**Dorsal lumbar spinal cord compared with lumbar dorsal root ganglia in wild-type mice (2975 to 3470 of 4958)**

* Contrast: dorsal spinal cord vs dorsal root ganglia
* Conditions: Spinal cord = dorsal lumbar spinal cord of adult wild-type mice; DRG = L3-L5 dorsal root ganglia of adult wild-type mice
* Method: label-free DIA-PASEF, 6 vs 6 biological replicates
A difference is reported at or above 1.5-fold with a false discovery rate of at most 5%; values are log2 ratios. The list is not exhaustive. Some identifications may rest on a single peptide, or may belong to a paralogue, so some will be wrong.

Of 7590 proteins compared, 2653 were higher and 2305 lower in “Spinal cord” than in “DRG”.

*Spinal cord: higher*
Symbol	Description	Log2 ratio
Arl6ip1	ADP-ribosylation factor-like protein 6-interacting protein 1	+1.2
Ntng1	Netrin-G1	+1.2
Tecpr1	Tectonin beta-propeller repeat-containing protein 1	+1.2
Rap2a/Rap2b/Rap2c	Ras-related protein Rap-2a	+1.2
Hagh	Hydroxyacylglutathione hydrolase, mitochondrial	+1.2
Lypla1	Acyl-protein thioesterase 1	+1.2
Ap2m1	AP-2 complex subunit mu	+1.2
Maoa	Amine oxidase [flavin-containing] A	+1.2
Mpc2	Mitochondrial pyruvate carrier 2	+1.2
Hecw2	E3 ubiquitin-protein ligase HECW2	+1.2
Supv3l1	ATP-dependent RNA helicase SUPV3L1, mitochondrial	+1.2
Vamp3	Vesicle-associated membrane protein 3	+1.2
Trak1	Trafficking kinesin-binding protein 1	+1.2
Slc25a18/Slc25a22	Mitochondrial glutamate carrier 2	+1.2
Arhgap6	Rho GTPase-activating protein 6	+1.2
Elp1	Elongator complex protein 1	+1.2
Hspa4l	Heat shock 70 kDa protein 4L	+1.2
Cnnm2	Metal transporter CNNM2	+1.2
Frmd5	FERM domain-containing protein 5	+1.2
Lrrc4b	Leucine-rich repeat-containing protein 4B	+1.2
Kcna6	Potassium voltage-gated channel subfamily A member 6	+1.2
Uqcrq	Cytochrome b-c1 complex subunit 8	+1.2
Fam185a	Protein FAM185A	+1.2
Ndufs8	NADH dehydrogenase [ubiquinone] iron-sulfur protein 8, mitochondrial	+1.2
Rnf220	E3 ubiquitin-protein ligase Rnf220	+1.2
D17h6s53e	Uncharacterized protein C6orf47 homolog	+1.2
Mtres1	Mitochondrial transcription rescue factor 1	+1.2
Tsc2	Tuberin	+1.2
Amph	Amphiphysin	+1.2
Nanp	N-acylneuraminate-9-phosphatase	+1.2
Wwox	WW domain-containing oxidoreductase	+1.2
Vps50	Syndetin	+1.2
Prdx3	Thioredoxin-dependent peroxide reductase, mitochondrial	+1.2
Cystm1	Cysteine-rich and transmembrane domain-containing protein 1	+1.2
Gkap1	G kinase-anchoring protein 1	+1.2
Fh	Fumarate hydratase, mitochondrial	+1.2
Clip2	CAP-Gly domain-containing linker protein 2	+1.2
Dmtn	Dematin	+1.2
Mpv17	Mitochondrial inner membrane protein Mpv17	+1.2
Myl6b	Myosin light chain 6B	+1.2
Thtpa	Thiamine-triphosphatase	+1.2
Paqr8	Membrane progestin receptor beta	+1.2
Kif2a	Kinesin-like protein KIF2A	+1.2
Ivd	Isovaleryl-CoA dehydrogenase, mitochondrial	+1.2
Atp5me	ATP synthase F(0) complex subunit e, mitochondrial	+1.2
Micos10	MICOS complex subunit Mic10	+1.2
Slc25a10	Mitochondrial dicarboxylate carrier	+1.2
Dhodh	Dihydroorotate dehydrogenase (quinone), mitochondrial	+1.2
Tubgcp3	Gamma-tubulin complex component 3	+1.2
Phb		+1.2
Phaf1	Phagosome assembly factor 1	+1.2
Cmc1	COX assembly mitochondrial protein homolog	+1.2
Agtpbp1	Cytosolic carboxypeptidase 1	+1.2
Ndufs1	NADH-ubiquinone oxidoreductase 75 kDa subunit, mitochondrial	+1.2
Ppm1b	Protein phosphatase 1B	+1.2
Hsd17b4	Peroxisomal multifunctional enzyme type 2	+1.2
Gnb2	Guanine nucleotide-binding protein G(I)/G(S)/G(T) subunit beta-2	+1.2
Ppfia3	Liprin-alpha-3	+1.2
Smarcc2	SWI/SNF complex subunit SMARCC2	+1.2
Nosip	Nitric oxide synthase-interacting protein	+1.2
Kcnh2	Voltage-gated inwardly rectifying potassium channel KCNH2	+1.2
Prnp	Major prion protein	+1.2
Serpinb1a	Leukocyte elastase inhibitor A	+1.2
Stac2	SH3 and cysteine-rich domain-containing protein 2	+1.2
Eif4g3	Eukaryotic translation initiation factor 4 gamma 3	+1.2
Usp8	Ubiquitin carboxyl-terminal hydrolase 8	+1.2
Strip2	Striatin-interacting proteins 2	+1.2
Dip2a	Disco-interacting protein 2 homolog A	+1.2
Litaf	Lipopolysaccharide-induced tumor necrosis factor-alpha factor homolog	+1.2
Blvra	Biliverdin reductase A	+1.2
Bpnt1	3'(2'),5'-bisphosphate nucleotidase 1	+1.2
Sirt3	NAD-dependent protein deacetylase sirtuin-3	+1.2
Src	Proto-oncogene tyrosine-protein kinase Src	+1.2
Elac1	Zinc phosphodiesterase ELAC protein 1	+1.2
Kazn	Kazrin	+1.2
Dpysl2	Dihydropyrimidinase-related protein 2	+1.2
Echdc1	Ethylmalonyl-CoA decarboxylase	+1.2
Tmem242	Transmembrane protein 242	+1.2
Ulk2	Serine/threonine-protein kinase ULK2	+1.2
Slc25a4/Slc25a5	ADP/ATP translocase 1	+1.2
Vps26b	Vacuolar protein sorting-associated protein 26B	+1.2
Mavs	Mitochondrial antiviral-signaling protein	+1.2
Syngap1	Ras/Rap GTPase-activating protein SynGAP	+1.2
Oxsm	3-oxoacyl-[acyl-carrier-protein] synthase, mitochondrial	+1.2
Acacb	Acetyl-CoA carboxylase 2	+1.2
Nkiras1	NF-kappa-B inhibitor-interacting Ras-like protein 1	+1.2
Ap2b1	AP-2 complex subunit beta	+1.2
Hcn1	Potassium/sodium hyperpolarization-activated cyclic nucleotide-gated channel 1	+1.2
Rab21	Ras-related protein Rab-21	+1.2
Mrm2	rRNA methyltransferase 2, mitochondrial	+1.2
Hdhd2	Haloacid dehalogenase-like hydrolase domain-containing protein 2	+1.2
Arhgap21	Rho GTPase-activating protein 21	+1.2
Pin1	Peptidyl-prolyl cis-trans isomerase NIMA-interacting 1	+1.2
Brsk1	Serine/threonine-protein kinase BRSK1	+1.2
Pkm	Pyruvate kinase PKM	+1.2
Pgm3	Phosphoacetylglucosamine mutase	+1.2
Ppp4r4	Serine/threonine-protein phosphatase 4 regulatory subunit 4	+1.2
Cfl2	Cofilin-2	+1.2
Eif1b	Eukaryotic translation initiation factor 1b	+1.2
Slc1a4	Neutral amino acid transporter A	+1.2
Ndufaf2	NADH dehydrogenase [ubiquinone] 1 alpha subcomplex assembly factor 2	+1.2
Actr3b	Actin-related protein 3B	+1.2
Arhgef2	Rho guanine nucleotide exchange factor 2	+1.2
Mrm3	rRNA methyltransferase 3, mitochondrial	+1.2
Epn2	Epsin-2	+1.2
Dnajc28	DnaJ homolog subfamily C member 28	+1.2
Gfm1	Elongation factor G, mitochondrial	+1.2
Jph3	Junctophilin-3	+1.2
Ube2q1	Ubiquitin-conjugating enzyme E2 Q1	+1.2
Cadm3	Cell adhesion molecule 3	+1.2
Phpt1	14 kDa phosphohistidine phosphatase	+1.2
Csrp1	Cysteine and glycine-rich protein 1	+1.2
Agap3	Arf-GAP with GTPase, ANK repeat and PH domain-containing protein 3	+1.2
Palm3	Paralemmin-3	+1.2
Chl1	Neural cell adhesion molecule L1-like protein	+1.2
Cltc	Clathrin heavy chain 1	+1.2
Lypla2	Acyl-protein thioesterase 2	+1.2
Ado	2-aminoethanethiol dioxygenase	+1.2
Iqsec2	IQ motif and SEC7 domain-containing protein 2	+1.2
Abhd17a	Alpha/beta hydrolase domain-containing protein 17A	+1.2
Ppid	Peptidyl-prolyl cis-trans isomerase D	+1.2
Pi4ka	Phosphatidylinositol 4-kinase alpha	+1.2
Pfkp	ATP-dependent 6-phosphofructokinase, platelet type	+1.1
Prex1	Phosphatidylinositol 3,4,5-trisphosphate-dependent Rac exchanger 1 protein	+1.1
Arhgef4	Rho guanine nucleotide exchange factor 4	+1.1
Samd14	Sterile alpha motif domain-containing protein 14	+1.1
Wwp2	NEDD4-like E3 ubiquitin-protein ligase WWP2	+1.1
Mpi	Mannose-6-phosphate isomerase	+1.1
Stk11	Serine/threonine-protein kinase STK11	+1.1
Scg2	Secretogranin-2	+1.1
Atp5po	ATP synthase peripheral stalk subunit OSCP, mitochondrial	+1.1
Uqcrc2	Cytochrome b-c1 complex subunit 2, mitochondrial	+1.1
Flywch1	FLYWCH-type zinc finger-containing protein 1	+1.1
Prodh	Proline dehydrogenase 1, mitochondrial	+1.1
Emilin2	EMILIN-2	+1.1
Scaf1	Splicing factor, arginine/serine-rich 19	+1.1
Rab27a	Ras-related protein Rab-27A	+1.1
Itpa	Inosine triphosphate pyrophosphatase	+1.1
Acss1	Acetyl-coenzyme A synthetase 2-like, mitochondrial	+1.1
Mdh2	Malate dehydrogenase, mitochondrial	+1.1
Napg	Gamma-soluble NSF attachment protein	+1.1
Ndufa2	NADH dehydrogenase [ubiquinone] 1 alpha subcomplex subunit 2	+1.1
Mon1b	Vacuolar fusion protein MON1 homolog B	+1.1
Ndufb3	NADH dehydrogenase [ubiquinone] 1 beta subcomplex subunit 3	+1.1
Hras/Kras/Nras	GTPase HRas	+1.1
Asah2	Neutral ceramidase	+1.1
Gss	Glutathione synthetase	+1.1
Wnk1	Serine/threonine-protein kinase WNK1	+1.1
Guk1	Guanylate kinase	+1.1
Rgs7bp	Regulator of G-protein signaling 7-binding protein	+1.1
Ampd2	AMP deaminase 2	+1.1
Strada	STE20-related kinase adapter protein alpha	+1.1
Mmab	Corrinoid adenosyltransferase MMAB	+1.1
Grpel1	GrpE protein homolog 1, mitochondrial	+1.1
Lrrc8b	Volume-regulated anion channel subunit LRRC8B	+1.1
Carmil1	F-actin-uncapping protein LRRC16A	+1.1
Tsc1	Hamartin	+1.1
Map1lc3b	Microtubule-associated protein 1 light chain 3 beta	+1.1
Actl6a	Actin-like protein 6A	+1.1
Slc25a40	Mitochondrial glutathione transporter SLC25A40	+1.1
Uqcr11	Cytochrome b-c1 complex subunit 10	+1.1
Atp5mk	ATP synthase F(0) complex subunit k, mitochondrial	+1.1
Ogdh	2-oxoglutarate dehydrogenase complex component E1	+1.1
Cox7b	Cytochrome c oxidase subunit 7B, mitochondrial	+1.1
Ldlrap1	Low density lipoprotein receptor adapter protein 1	+1.1
Nek3	Serine/threonine-protein kinase Nek3	+1.1
Itm2c	Integral membrane protein 2C	+1.1
Mettl26	Methyltransferase-like 26	+1.1
Gpc1	Glypican-1	+1.1
Snx4	Sorting nexin-4	+1.1
Luzp1	Leucine zipper protein 1	+1.1
Prkar2a	cAMP-dependent protein kinase type II-alpha regulatory subunit	+1.1
Rragb	Ras-related GTP-binding protein B	+1.1
Pals2	Protein PALS2	+1.1
Dstyk	Dual serine/threonine and tyrosine protein kinase	+1.1
Msi1	RNA-binding protein Musashi homolog 1	+1.1
Gnai2	Guanine nucleotide-binding protein G(i) subunit alpha-2	+1.1
Snx19	Sorting nexin-19	+1.1
Ctbp1/Ctbp2	C-terminal-binding protein 1	+1.1
Maip1	m-AAA protease-interacting protein 1, mitochondrial	+1.1
Zfr	Zinc finger RNA-binding protein	+1.1
Pitpna	Phosphatidylinositol transfer protein alpha isoform	+1.1
Gas2	Growth arrest-specific protein 2	+1.1
Lrp2	Low-density lipoprotein receptor-related protein 2	+1.1
Bace1	Beta-secretase 1	+1.1
Tmem65	Transmembrane protein 65	+1.1
Sdha	Succinate dehydrogenase [ubiquinone] flavoprotein subunit, mitochondrial	+1.1
Gnl1	Guanine nucleotide-binding protein-like 1	+1.1
Camk1/Camk1d	Calcium/calmodulin-dependent protein kinase type 1	+1.1
Uba5	Ubiquitin-like modifier-activating enzyme 5	+1.1
Tomm40l	Mitochondrial import receptor subunit TOM40B	+1.1
Park7	Parkinson disease protein 7 homolog	+1.1
Wdr6	tRNA (34-2'-O)-methyltransferase regulator WDR6	+1.1
Nalcn	Sodium leak channel NALCN	+1.1
Cpne4	Copine-4	+1.1
Srsf9	Serine/arginine-rich splicing factor 9	+1.1
Dctn3	Dynactin subunit 3	+1.1
Adap2	Arf-GAP with dual PH domain-containing protein 2	+1.1
Ubp1	Upstream-binding protein 1	+1.1
Ndufa9	NADH dehydrogenase [ubiquinone] 1 alpha subcomplex subunit 9, mitochondrial	+1.1
Lasp1	LIM and SH3 domain protein 1	+1.1
Abhd17b	Alpha/beta hydrolase domain-containing protein 17B	+1.1
Ywhab/Ywhag	14-3-3 protein beta/alpha	+1.1
Fastkd2	FAST kinase domain-containing protein 2, mitochondrial	+1.1
Osbpl1a	Oxysterol-binding protein-related protein 1	+1.1
Akr7a2	Aflatoxin B1 aldehyde reductase member 2	+1.1
Mdh1	Malate dehydrogenase, cytoplasmic	+1.1
Hlcs	Biotin--protein ligase	+1.1
Epb41l3	Band 4.1-like protein 3	+1.1
Gpi	Glucose-6-phosphate isomerase	+1.1
Atp1a2/Atp1a3	Sodium/potassium-transporting ATPase subunit alpha-2	+1.1
Arfgap2	ADP-ribosylation factor GTPase-activating protein 2	+1.1
Ache	Acetylcholinesterase	+1.1
Spr	Sepiapterin reductase	+1.1
Slc25a33/Slc25a36	Solute carrier family 25 member 33	+1.1
Bloc1s4	Biogenesis of lysosome-related organelles complex 1 subunit 4	+1.1
Ppcdc	Phosphopantothenoylcysteine decarboxylase	+1.1
Chac2	Putative glutathione-specific gamma-glutamylcyclotransferase 2	+1.1
Atp5if1	ATPase inhibitor, mitochondrial	+1.1
Fuom	Fucose mutarotase	+1.1
Tanc2	Protein TANC2	+1.1
Cbr1	Carbonyl reductase [NADPH] 1	+1.1
Tnk2	Activated CDC42 kinase 1	+1.1
Homer2	Homer protein homolog 2	+1.1
Vgf	Neurosecretory protein VGF	+1.1
Comtd1	Catechol O-methyltransferase domain-containing protein 1	+1.1
Iba57	Iron-sulfur cluster assembly factor IBA57, mitochondrial	+1.1
Picalm	Phosphatidylinositol-binding clathrin assembly protein	+1.1
Sirt5	NAD-dependent protein deacylase sirtuin-5, mitochondrial	+1.1
Mapk8	Mitogen-activated protein kinase 8	+1.1
Bsdc1	BSD domain-containing protein 1	+1.1
Acsbg1	Long-chain-fatty-acid--CoA ligase ACSBG1	+1.1
Ift81	Intraflagellar transport protein 81 homolog	+1.1
Fxr2	RNA-binding protein FXR2	+1.1
Ube2d2	Ubiquitin-conjugating enzyme E2 D2	+1.1
Lin7a/Lin7b/Lin7c	Protein lin-7 homolog A	+1.1
Mrps23	Small ribosomal subunit protein mS23	+1.1
Hpcal1	Hippocalcin-like protein 1	+1.1
Atp5f1a	ATP synthase F(1) complex subunit alpha, mitochondrial	+1.1
Atp1b1	Sodium/potassium-transporting ATPase subunit beta-1	+1.1
Ykt6	Synaptobrevin homolog YKT6	+1.1
Nat14	Probable N-acetyltransferase 14	+1.1
Ptpra	Receptor-type tyrosine-protein phosphatase alpha	+1.1
Chgb	Secretogranin-1	+1.1
Fgf12	Fibroblast growth factor 12	+1.1
Ly6e	Lymphocyte antigen 6E	+1.1
Fhit	Bis(5'-adenosyl)-triphosphatase	+1.1
Jam2	Junctional adhesion molecule B	+1.1

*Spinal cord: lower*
Symbol	Description	Log2 ratio
Fkbp5	Peptidyl-prolyl cis-trans isomerase FKBP5	-1.2
Gvin1	Interferon-induced very large GTPase 1	-1.2
Nav1	Neuron navigator 1	-1.2
Naga	Alpha-N-acetylgalactosaminidase	-1.2
Rrp1	Ribosomal RNA processing protein 1 homolog A	-1.2
Cmpk2	UMP-CMP kinase 2, mitochondrial	-1.2
Lamp2	Lysosome-associated membrane glycoprotein 2	-1.2
Snd1	Staphylococcal nuclease domain-containing protein 1	-1.2
Zfand6	AN1-type zinc finger protein 6	-1.2
Lpcat3	Lysophospholipid acyltransferase 5	-1.2
Jtb	Protein JTB	-1.2
Setd1a	Histone-lysine N-methyltransferase SETD1A	-1.2
Lzts2	Leucine zipper putative tumor suppressor 2	-1.2
Ddx50	ATP-dependent RNA helicase DDX50	-1.1
Ewsr1	RNA-binding protein EWS	-1.1
Cert1	Ceramide transfer protein	-1.1
Fbl	rRNA 2'-O-methyltransferase fibrillarin	-1.1
Bcl2	Apoptosis regulator Bcl-2	-1.1
Pes1	Pescadillo homolog	-1.1
Lemd3	Inner nuclear membrane protein Man1	-1.1
Tex2	Testis-expressed protein 2	-1.1
Eif3g	Eukaryotic translation initiation factor 3 subunit G	-1.1
Tmem87a	Transmembrane protein 87A	-1.1
Wtap	Pre-mRNA-splicing regulator WTAP	-1.1
Pom121	Nuclear envelope pore membrane protein POM 121	-1.1
Lifr	Leukemia inhibitory factor receptor	-1.1
Cbx6	Chromobox protein homolog 6	-1.1
Tor1b	Torsin-1B	-1.1
Slc30a6	Zinc transporter 6	-1.1
Nrbp2	Nuclear receptor-binding protein 2	-1.1
Rps9	Small ribosomal subunit protein uS4	-1.1
Rnf40	E3 ubiquitin-protein ligase BRE1B	-1.1
Mocs1	Molybdenum cofactor biosynthesis protein 1	-1.1
Tcaf1	TRPM8 channel-associated factor 1	-1.1
Kctd5	BTB/POZ domain-containing protein KCTD5	-1.1
Snx10	Sorting nexin-10	-1.1
Capn1	Calpain-1 catalytic subunit	-1.1
Prcp	Lysosomal Pro-X carboxypeptidase	-1.1
Ceacam1	Cell adhesion molecule CEACAM1	-1.1
Mt3	Metallothionein-3	-1.1
Ahctf1	Protein ELYS	-1.1
Pigs	GPI-anchor transamidase component PIGS	-1.1
Cdkn1b	Cyclin-dependent kinase inhibitor 1B	-1.1
Creb1	Cyclic AMP-responsive element-binding protein 1	-1.1
Sumo2	Small ubiquitin-related modifier 2	-1.1
Pa2g4	Proliferation-associated protein 2G4	-1.1
Aig1	Androgen-induced gene 1 protein	-1.1
Pofut2	GDP-fucose protein O-fucosyltransferase 2	-1.1
Cbx3	Chromobox protein homolog 3	-1.1
Hpf1	Histone PARylation factor 1	-1.1
Sf1	Splicing factor 1	-1.1
Sin3a	Paired amphipathic helix protein Sin3a	-1.1
Myof	Myoferlin	-1.1
Lman1	Protein ERGIC-53	-1.1
Ppih	Peptidyl-prolyl cis-trans isomerase H	-1.1
Cybc1	Cytochrome b-245 chaperone 1	-1.1
Lonp2	Lon protease homolog 2, peroxisomal	-1.1
Copb1	Coatomer subunit beta	-1.1
Erp29	Endoplasmic reticulum resident protein 29	-1.1
Ergic3	Endoplasmic reticulum-Golgi intermediate compartment protein 3	-1.1
Ythdf3	YTH domain-containing family protein 3	-1.1
Plxnb2	Plexin-B2	-1.1
Vamp4	Vesicle-associated membrane protein 4	-1.1
Tpm1/Tpm2/Tpm3	Tropomyosin alpha-1 chain	-1.1
Fkbp3	Peptidyl-prolyl cis-trans isomerase FKBP3	-1.1
Cd109	CD109 antigen	-1.1
Tmem205	Transmembrane protein 205	-1.1
Cspg4	Chondroitin sulfate proteoglycan 4	-1.1
Serpinb6	Serpin B6	-1.1
Sbf2	Myotubularin-related protein 13	-1.1
Sun2	SUN domain-containing protein 2	-1.1
Hm13	Signal peptide peptidase	-1.1
Metap2	Methionine aminopeptidase 2	-1.1
Leprot	Leptin receptor gene-related protein	-1.1
Sqstm1	Sequestosome-1	-1.1
Dus3l	tRNA-dihydrouridine(47) synthase [NAD(P)(+)]-like	-1.1
Rnd3	Rho-related GTP-binding protein RhoE	-1.1
Dpp4	Dipeptidyl peptidase 4	-1.1
Palld	Palladin	-1.1
Cln5	Bis(monoacylglycero)phosphate synthase CLN5	-1.1
Prrc2b	Protein PRRC2B	-1.1
Mia2	Melanoma inhibitory activity protein 2	-1.1
Gramd1b	Protein Aster-B	-1.1
Ssbp2	Single-stranded DNA-binding protein 2	-1.1
Syncrip	Heterogeneous nuclear ribonucleoprotein Q	-1.1
Rpl37a	Large ribosomal subunit protein eL43	-1.1
Fam98a	Protein FAM98A	-1.1
Eogt	EGF domain-specific O-linked N-acetylglucosamine transferase	-1.1
Marchf6	E3 ubiquitin-protein ligase MARCHF6	-1.1
Eif4a2	Eukaryotic initiation factor 4A-II	-1.1
Ehmt1	Histone-lysine N-methyltransferase EHMT1	-1.1
Dkk3	Dickkopf-related protein 3	-1.1
Plekhg5	Pleckstrin homology domain-containing family G member 5	-1.1
Aptx	Aprataxin	-1.1
Hyou1	Hypoxia up-regulated protein 1	-1.1
Lrsam1	E3 ubiquitin-protein ligase LRSAM1	-1.1
Tenm2	Teneurin-2	-1.1
Hmgn5	High mobility group nucleosome-binding domain-containing protein 5	-1.1
L3hypdh	Trans-L-3-hydroxyproline dehydratase	-1.1
Ylpm1	YLP motif-containing protein 1	-1.1
Srsf7	Serine/arginine-rich splicing factor 7	-1.1
Rpl7	Large ribosomal subunit protein uL30	-1.1
Psme2	Proteasome activator complex subunit 2	-1.1
Sgtb	Small glutamine-rich tetratricopeptide repeat-containing protein beta	-1.1
Stt3a	Dolichyl-diphosphooligosaccharide--protein glycosyltransferase subunit STT3A	-1.1
Ero1a	ERO1-like protein alpha	-1.1
Erlin1/Erlin2	Erlin-1	-1.1
Gna14	Guanine nucleotide-binding protein subunit alpha-14	-1.1
Hgsnat	Heparan-alpha-glucosaminide N-acetyltransferase	-1.1
Chat	Choline O-acetyltransferase	-1.1
Mettl3	N(6)-adenosine-methyltransferase catalytic subunit METTL3	-1.1
Gtf3c1	General transcription factor 3C polypeptide 1	-1.1
Epb41l5	Band 4.1-like protein 5	-1.1
Ints9	Integrator complex subunit 9	-1.1
Npc2	NPC intracellular cholesterol transporter 2	-1.1
Amigo1	Amphoterin-induced protein 1	-1.1
Fus	RNA-binding protein FUS	-1.1
Rbm12	RNA-binding protein 12	-1.1
Kct2	Keratinocyte-associated transmembrane protein 2	-1.1
Erh	Enhancer of rudimentary homolog	-1.1
Ndfip2	NEDD4 family-interacting protein 2	-1.1
Gar1	H/ACA ribonucleoprotein complex subunit 1	-1.1
Zc3h4	Zinc finger CCCH domain-containing protein 4	-1.1
Rprd2	Regulation of nuclear pre-mRNA domain-containing protein 2	-1.1
Cdkal1	Threonylcarbamoyladenosine tRNA methylthiotransferase	-1.1
Txndc5	Thioredoxin domain-containing protein 5	-1.1
Hsd17b7	3-keto-steroid reductase/17-beta-hydroxysteroid dehydrogenase 7	-1.1
Mul1	Mitochondrial ubiquitin ligase activator of NFKB 1	-1.1
Vwa5a	von Willebrand factor A domain-containing protein 5A	-1.1
Nmt1	Glycylpeptide N-tetradecanoyltransferase 1	-1.1
Ivns1abp	Influenza virus NS1A-binding protein homolog	-1.1
Trim67	Tripartite motif-containing protein 67	-1.1
Dnajc3	DnaJ homolog subfamily C member 3	-1.1
Sarnp	SAP domain-containing ribonucleoprotein	-1.1
Apoc3	Apolipoprotein C-III	-1.1
Rack1	Small ribosomal subunit protein RACK1	-1.1
Tgfbrap1	Transforming growth factor-beta receptor-associated protein 1	-1.1
Tmed2	Transmembrane emp24 domain-containing protein 2	-1.1
Fubp1	Far upstream element-binding protein 1	-1.1
Ddx46	Probable ATP-dependent RNA helicase DDX46	-1.1
Tm9sf4	Transmembrane 9 superfamily member 4	-1.1
Eloa	Elongin-A	-1.1
Dido1	Death-inducer obliterator 1	-1.1
Ranbp10	Ran-binding protein 10	-1.0
Icam1	Intercellular adhesion molecule 1	-1.0
Rbbp7	Histone-binding protein RBBP7	-1.0
Dimt1	Dimethyladenosine transferase	-1.0
Lama5	Laminin subunit alpha-5	-1.0
Ptk2b	Protein-tyrosine kinase 2-beta	-1.0
Calu	Calumenin	-1.0
Yipf6	Protein YIPF6	-1.0
Ppib	Peptidyl-prolyl cis-trans isomerase B	-1.0
Fn1	Fibronectin	-1.0
Deptor	DEP domain-containing mTOR-interacting protein	-1.0
Casp9	Caspase-9	-1.0
Eif4a1/Eif4a2	Eukaryotic initiation factor 4A-I	-1.0
Zpr1	Zinc finger protein ZPR1	-1.0
Zdhhc3	Palmitoyltransferase ZDHHC3	-1.0
Nudt12	NAD-capped RNA hydrolase NUDT12	-1.0
Birc6	Dual E2 ubiquitin-conjugating enzyme/E3 ubiquitin-protein ligase BIRC6	-1.0
Dnajc9	DnaJ homolog subfamily C member 9	-1.0
Ciao2b	Cytosolic iron-sulfur assembly component 2B	-1.0
Ube4a	Ubiquitin conjugation factor E4 A	-1.0
Crocc	Rootletin	-1.0
Fgfr1	Fibroblast growth factor receptor 1	-1.0
Crocc2	Ciliary rootlet coiled-coil protein 2	-1.0
Myh9	Myosin-9	-1.0
Snx18	Sorting nexin-18	-1.0
Eif1ad	Probable RNA-binding protein EIF1AD	-1.0
Abhd12	Lysophosphatidylserine lipase ABHD12	-1.0
Ppm1g	Protein phosphatase 1G	-1.0
Eapp	E2F-associated phosphoprotein	-1.0
Hnrnpab	Heterogeneous nuclear ribonucleoprotein A/B	-1.0
Fv1	Friend virus susceptibility protein 1	-1.0
Ctnnd1	Catenin delta-1	-1.0
Fdps	Farnesyl pyrophosphate synthase	-1.0
Gaa	Lysosomal alpha-glucosidase	-1.0
Rps12	Small ribosomal subunit protein eS12	-1.0
Septin9	Septin-9	-1.0
Taf12	Transcription initiation factor TFIID subunit 12	-1.0
Tspan13	Tetraspanin-13	-1.0
Wdr24	GATOR2 complex protein WDR24	-1.0
Znfx1	NFX1-type zinc finger-containing protein 1	-1.0
Wfs1	Wolframin	-1.0
Tpp2	Tripeptidyl-peptidase 2	-1.0
Cdkn2d	Cyclin-dependent kinase 4 inhibitor D	-1.0
Alyref	THO complex subunit 4	-1.0
Mmd2	Monocyte to macrophage differentiation factor 2	-1.0
Nup133	Nuclear pore complex protein Nup133	-1.0
Btf3	Transcription factor BTF3	-1.0
Golph3l	Golgi phosphoprotein 3-like	-1.0
Ergic2	Endoplasmic reticulum-Golgi intermediate compartment protein 2	-1.0
Nptx2	Neuronal pentraxin-2	-1.0
Larp1	La-related protein 1	-1.0
Ppp1r8	Nuclear inhibitor of protein phosphatase 1	-1.0
Rpl4	Large ribosomal subunit protein uL4	-1.0
Xdh	Xanthine dehydrogenase/oxidase	-1.0
Dnajc10	DnaJ homolog subfamily C member 10	-1.0
Mtrf1	Peptide chain release factor 1, mitochondrial	-1.0
Eepd1	Endonuclease/exonuclease/phosphatase family domain-containing protein 1	-1.0
Msmo1	Methylsterol monooxygenase 1	-1.0
Map4k5	Mitogen-activated protein kinase kinase kinase kinase 5	-1.0
Arhgdib	Rho GDP-dissociation inhibitor 2	-1.0
Eif2s2	Eukaryotic translation initiation factor 2 subunit 2	-1.0
Pabpn1	Polyadenylate-binding protein 2	-1.0
Khsrp	Far upstream element-binding protein 2	-1.0
Tmem43	Transmembrane protein 43	-1.0
Preb	Guanine nucleotide-exchange factor SEC12	-1.0
Hk2	Hexokinase-2	-1.0
Sowahc	Ankyrin repeat domain-containing protein SOWAHC	-1.0
Wbp2	WW domain-binding protein 2	-1.0
Mid1ip1	Mid1-interacting protein 1	-1.0
Znf207	BUB3-interacting and GLEBS motif-containing protein ZNF207	-1.0
Ralyl	RNA-binding Raly-like protein	-1.0
Atxn2l	Ataxin-2-like protein	-1.0
Ror2	Tyrosine-protein kinase transmembrane receptor ROR2	-1.0
Eif4e	Eukaryotic translation initiation factor 4E	-1.0
Fkbp8	Peptidyl-prolyl cis-trans isomerase FKBP8	-1.0
Cmas	N-acylneuraminate cytidylyltransferase	-1.0
Cdadc1	Cytidine and dCMP deaminase domain-containing protein 1	-1.0
Sec61b	Protein transport protein Sec61 subunit beta	-1.0
Dcaf8	DDB1- and CUL4-associated factor 8	-1.0
Cyb5a	Cytochrome b5	-1.0
Dync1i2	Cytoplasmic dynein 1 intermediate chain 2	-1.0
Prps1/Prps2	Ribose-phosphate pyrophosphokinase 1	-1.0
Ptgis	Prostacyclin synthase	-1.0
Cept1	Choline/ethanolaminephosphotransferase 1	-1.0
Pgrmc2	Membrane-associated progesterone receptor component 2	-1.0
Ddx5	Probable ATP-dependent RNA helicase DDX5	-1.0
Sec23ip	SEC23-interacting protein	-1.0
Nr3c1	Glucocorticoid receptor	-1.0
Tmem233	Transmembrane protein 233	-1.0
P4hb	Protein disulfide-isomerase	-1.0
Zmiz1	Zinc finger MIZ domain-containing protein 1	-1.0
Pigt	GPI-anchor transamidase component PIGT	-1.0
Pja1	E3 ubiquitin-protein ligase Praja-1	-1.0
Degs1	Sphingolipid delta(4)-desaturase DES1	-1.0
Mybbp1a	Myb-binding protein 1A	-1.0
Man2b2	Epididymis-specific alpha-mannosidase	-1.0
Cpsf7	Cleavage and polyadenylation specificity factor subunit 7	-1.0
Zmpste24	CAAX prenyl protease 1 homolog	-1.0
Eif3d	Eukaryotic translation initiation factor 3 subunit D	-1.0
Afap1	Actin filament-associated protein 1	-1.0
Dhx8	ATP-dependent RNA helicase DHX8	-1.0
Hid1	Protein HID1	-1.0
Noc2l	Nucleolar complex protein 2 homolog	-1.0
Zdhhc13/Zdhhc17	Palmitoyltransferase ZDHHC13	-1.0
Morf4l2	Mortality factor 4-like protein 2	-1.0